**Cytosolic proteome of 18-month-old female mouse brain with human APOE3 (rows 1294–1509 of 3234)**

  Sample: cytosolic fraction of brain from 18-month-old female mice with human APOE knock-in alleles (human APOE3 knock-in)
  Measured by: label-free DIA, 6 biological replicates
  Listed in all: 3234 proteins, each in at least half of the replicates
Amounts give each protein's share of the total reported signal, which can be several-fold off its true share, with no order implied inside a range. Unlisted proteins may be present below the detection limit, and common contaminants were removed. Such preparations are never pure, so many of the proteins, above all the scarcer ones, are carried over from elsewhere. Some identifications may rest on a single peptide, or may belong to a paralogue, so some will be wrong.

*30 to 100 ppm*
  Abi3 (ABI gene family member 3)
  Acadm (Medium-chain specific acyl-CoA dehydrogenase, mitochondrial)
  Acot11 (Acyl-coenzyme A thioesterase 11)
  Actr10 (Actin-related protein 10)
  Adcy5 (Adenylate cyclase type 5)
  Ahcyl2 (Putative adenosylhomocysteinase 3)
  Aida (Axin interactor, dorsalization-associated protein)
  Ak5 (Adenylate kinase isoenzyme 5)
  Akr1b8 (Aldose reductase-related protein 2)
  Alcam (CD166 antigen)
  Aldh1a7 (Aldehyde dehydrogenase, cytosolic 1)
  Aldh4a1 (Delta-1-pyrroline-5-carboxylate dehydrogenase, mitochondrial)
  Alyref (THO complex subunit 4)
  Ankrd13d (Ankyrin repeat domain-containing protein 13D)
  Ap3s2 (AP-3 complex subunit sigma-2)
  Api5 (Apoptosis inhibitor 5)
  Apoe (Apolipoprotein E)
  Aqp4 (Aquaporin-4)
  Arf4 (ADP-ribosylation factor 4)
  Arhgdib (Rho GDP-dissociation inhibitor 2)
  Arl2 (ADP-ribosylation factor-like protein 2)
  Arl8b (ADP-ribosylation factor-like protein 8B)
  Armt1 (Damage-control phosphatase ARMT1)
  Asap2 (Arf-GAP with SH3 domain, ANK repeat and PH domain-containing protein 2)
  Atg3 (Ubiquitin-like-conjugating enzyme ATG3)
  Atp1a4 (Sodium/potassium-transporting ATPase subunit alpha-4)
  Atp6ap1 (V-type proton ATPase subunit S1)
  Atxn10 (Ataxin-10)
  Baiap2 (BAR/IMD domain-containing adapter protein 2)
  Btf3 (Transcription factor BTF3)
  Btf3l4 (Transcription factor BTF3 homolog 4)
  Cad (Multifunctional protein CAD)
  Camk1 (Calcium/calmodulin-dependent protein kinase type 1)
  Camk4 (Calcium/calmodulin-dependent protein kinase type IV)
  Camkk2 (Calcium/calmodulin-dependent protein kinase kinase 2)
  Caprin1 (Caprin-1)
  Caskin1 (Caskin-1)
  Cdh2 (Cadherin-2)
  Celf2 (CUGBP Elav-like family member 2)
  Chmp7 (Charged multivesicular body protein 7)
  Clic1 (Chloride intracellular channel protein 1)
  Clint1 (Clathrin interactor 1)
  Cltb (Clathrin light chain B)
  Clu (Clusterin)
  Cluh (Clustered mitochondria protein homolog)
  Cnpy2 (Protein canopy homolog 2)
  Coasy (Bifunctional coenzyme A synthase)
  Copb2 (Coatomer subunit beta')
  Coro7 (Coronin-7)
  Cryl1 (Lambda-crystallin homolog)
  Csnk2b (Casein kinase II subunit beta)
  Ctnnd2 (Catenin delta-2)
  Czib (CXXC motif containing zinc binding protein)
  Dclk2 (Serine/threonine-protein kinase DCLK2)
  Ddah2 (Putative hydrolase DDAH2)
  Decr1 (2,4-dienoyl-CoA reductase [(3E)-enoyl-CoA-producing], mitochondrial)
  Dgkz (Diacylglycerol kinase zeta)
  Dhdh (Trans-1,2-dihydrobenzene-1,2-diol dehydrogenase)
  Dip2b (Disco-interacting protein 2 homolog B)
  Dmtn (Dematin)
  Dnaja1 (DnaJ homolog subfamily A member 1)
  Dnajc5 (DnaJ homolog subfamily C member 5)
  Dpp10 (Inactive dipeptidyl peptidase 10)
  Drap1 (Dr1-associated corepressor)
  Eea1 (Early endosome antigen 1)
  Efl1 (Elongation factor-like GTPase 1)
  Ehd1 (EH domain-containing protein 1)
  Eif1b (Eukaryotic translation initiation factor 1b)
  Eif2s3x (Eukaryotic translation initiation factor 2 subunit 3, X-linked)
  Eif3d (Eukaryotic translation initiation factor 3 subunit D)
  Elmo1 (Engulfment and cell motility protein 1)
  Eml2 (Echinoderm microtubule-associated protein-like 2)
  Enpp6 (Glycerophosphocholine cholinephosphodiesterase ENPP6)
  Eps15 (Epidermal growth factor receptor substrate 15)
  Erp44 (Endoplasmic reticulum resident protein 44)
  Fam114a2 (Protein FAM114A2)
  FAM120A (Constitutive coactivator of PPAR-gamma-like protein 1)
  Fbxl16 (F-box/LRR-repeat protein 16)
  Fbxo22 (F-box only protein 22)
  Fermt2 (Fermitin family homolog 2)
  Fgf1 (Fibroblast growth factor 1)
  Fgf12 (Fibroblast growth factor 12)
  Flot1 (Flotillin-1)
  Fubp1 (Far upstream element-binding protein 1)
  Fxr2 (RNA-binding protein FXR2)
  Gamt (Guanidinoacetate N-methyltransferase)
  Gatd1 (Glutamine amidotransferase-like class 1 domain-containing protein 1)
  Gfus (GDP-L-fucose synthase)
  Gnal (Guanine nucleotide-binding protein G(olf) subunit alpha)
  Gprin1 (G protein-regulated inducer of neurite outgrowth 1)
  Gpx4 (Phospholipid hydroperoxide glutathione peroxidase GPX4)
  Gsn (Gelsolin)
  Hapln4 (Hyaluronan and proteoglycan link protein 4)
  Hdgf (Hepatoma-derived growth factor)
  Hdhd3 (Haloacid dehalogenase-like hydrolase domain-containing protein 3)
  Hebp1 (Heme-binding protein 1)
  Hepacam (Hepatic and glial cell adhesion molecule)
  Herc4 (Probable E3 ubiquitin-protein ligase HERC4)
  Hint2 (Adenosine 5'-monophosphoramidase HINT2)
  Hmgcl (Hydroxymethylglutaryl-CoA lyase, mitochondrial)
  Hp1bp3 (Heterochromatin protein 1-binding protein 3)
  Hsd17b4 (Peroxisomal multifunctional enzyme type 2)
  Idi1 (Isopentenyl-diphosphate Delta-isomerase 1)
  Ighm (Immunoglobulin heavy constant mu)
  Igsf8 (Immunoglobulin superfamily member 8)
  Immt (MICOS complex subunit Mic60)
  Ipo4 (Importin-4)
  Ipo9 (Importin-9)
  Jpt1 (Jupiter microtubule associated homolog 1)
  Klc2 (Kinesin light chain 2)
  Kpna4 (Importin subunit alpha-3)
  Lcp1 (Plastin-2)
  Llgl1 (Lethal(2) giant larvae protein homolog 1)
  Lonp1 (Lon protease homolog, mitochondrial)
  Lsm8 (U6 snRNA-associated Sm-like protein LSm8)
  Lzic (Protein LZIC)
  Map7d1 (MAP7 domain-containing protein 1)
  Marcks (Myristoylated alanine-rich C-kinase substrate)
  Matr3 (Matrin-3)
  Mmut (Methylmalonyl-CoA mutase, mitochondrial)
  Mtcl3 (Microtubule cross-linking factor 3)
  Mtdh (Protein LYRIC)
  Myg1 (MYG1 exonuclease)
  Naa15 (N-alpha-acetyltransferase 15, NatA auxiliary subunit)
  Nans (N-acetylneuraminate-9-phosphate synthase)
  Ndrg1 (Protein NDRG1)
  Negr1 (Neuronal growth regulator 1)
  Nf1 (Neurofibromin)
  Ngef (Ephexin-1)
  Nit1 (Deaminated glutathione amidase)
  Nln (Neurolysin, mitochondrial)
  Nmt2 (Glycylpeptide N-tetradecanoyltransferase 2)
  Nova2 (RNA-binding protein Nova-2)
  Nt5c2 (Cytosolic purine 5'-nucleotidase)
  Nudcd3 (NudC domain-containing protein 3)
  Nudt5 (ADP-sugar pyrophosphatase)
  Oplah (5-oxoprolinase)
  Osbp (Oxysterol-binding protein 1)
  Oscp1 (Protein OSCP1)
  Pa2g4 (Proliferation-associated protein 2G4)
  Pacsin2 (Protein kinase C and casein kinase substrate in neurons protein 2)
  Paip1 (Polyadenylate-binding protein-interacting protein 1)
  Pcbp3 (Poly(rC)-binding protein 3)
  Pccb (Propionyl-CoA carboxylase beta chain, mitochondrial)
  Pcyox1l (Prenylcysteine oxidase 1-like)
  Pde6d (Retinal rod rhodopsin-sensitive cGMP 3',5'-cyclic phosphodiesterase subunit delta)
  Pex5l (PEX5-related protein)
  Plcg1 (1-phosphatidylinositol 4,5-bisphosphate phosphodiesterase gamma-1)
  Plec (Plectin)
  Pls1 (Plastin-1)
  Ppm1e (Protein phosphatase 1E)
  Ppp1cc (Serine/threonine-protein phosphatase PP1-gamma catalytic subunit)
  Ppp1r11 (E3 ubiquitin-protein ligase PPP1R11)
  Ppp1r2 (Protein phosphatase inhibitor 2)
  Prkra (Interferon-inducible double-stranded RNA-dependent protein kinase activator A)
  Psmb7 (Proteasome subunit beta type-7)
  Psmd4 (26S proteasome non-ATPase regulatory subunit 4)
  Psme1 (Proteasome activator complex subunit 1)
  Pts (6-pyruvoyl tetrahydrobiopterin synthase)
  Puf60 (Poly(U)-binding-splicing factor PUF60)
  Pzp (Pregnancy zone protein)
  Rab5b (Ras-related protein Rab-5B)
  Rabl6 (Rab-like protein 6)
  Ranbp3 (Ran-binding protein 3)
  Rapgef2 (Rap guanine nucleotide exchange factor 2)
  Rbbp9 (Serine hydrolase RBBP9)
  Rcn2 (Reticulocalbin-2)
  Rims3 (Regulating synaptic membrane exocytosis protein 3)
  Rnmt (mRNA cap guanine-N(7) methyltransferase)
  Rpl19 (Large ribosomal subunit protein eL19)
  Rpl39 (Large ribosomal subunit protein eL39)
  Rps21 (Small ribosomal subunit protein eS21)
  Scp2 (Sterol carrier protein 2)
  Scyl2 (SCY1-like protein 2)
  Setd7 (Histone-lysine N-methyltransferase SETD7)
  Sh3gl1 (Endophilin-A2)
  Sik3 (Serine/threonine-protein kinase SIK3)
  Slc17a6 (Vesicular glutamate transporter 2)
  Slc27a4 (Long-chain fatty acid transport protein 4)
  Slc8a2 (Sodium/calcium exchanger 2)
  Smyd5 (Protein-lysine N-trimethyltransferase SMYD5)
  Snd1 (Staphylococcal nuclease domain-containing protein 1)
  Snrk (SNF-related serine/threonine-protein kinase)
  Snx3 (Sorting nexin-3)
  Sri (Sorcin)
  Ssb (Lupus La protein homolog)
  Strap (Serine-threonine kinase receptor-associated protein)
  Stub1 (E3 ubiquitin-protein ligase CHIP)
  Suclg2 (Succinate--CoA ligase [GDP-forming] subunit beta, mitochondrial)
  Syn3 (Synapsin-3)
  Synrg (Synergin gamma)
  Tagln (Transgelin)
  Tanc2 (Protein TANC2)
  Tars3 (Threonine--tRNA ligase 2, cytoplasmic)
  Tbc1d24 (TBC1 domain family member 24)
  Tcp11l1 (T-complex protein 11-like protein 1)
  Timm13 (Mitochondrial import inner membrane translocase subunit Tim13)
  Tsnax (Translin-associated protein X)
  Uap1l1 (UDP-N-acetylhexosamine pyrophosphorylase-like protein 1)
  Uba2 (SUMO-activating enzyme subunit 2)
  Ube2d2b (Ubiquitin-conjugating enzyme E2 D2B)
  Ube2v1 (Ubiquitin-conjugating enzyme E2 variant 1)
  Ubfd1 (Ubiquitin domain-containing protein UBFD1)
  Ubl4a (Ubiquitin-like protein 4A)
  Uckl1 (Uridine-cytidine kinase-like 1)
  Usp46 (Ubiquitin carboxyl-terminal hydrolase 46)
  Vac14 (Protein VAC14 homolog)
  Vdac3 (Non-selective voltage-gated ion channel VDAC3)
  Vim (Vimentin)
  Vps52 (Vacuolar protein sorting-associated protein 52 homolog)
  Vps53 (Vacuolar protein sorting-associated protein 53 homolog)
  Wasl (Actin nucleation-promoting factor WASL)
  Wdr11 (WD repeat-containing protein 11)
  Wdr47 (WD repeat-containing protein 47)
  Wnk2 (Serine/threonine-protein kinase WNK2)
  Xpo7 (Exportin-7)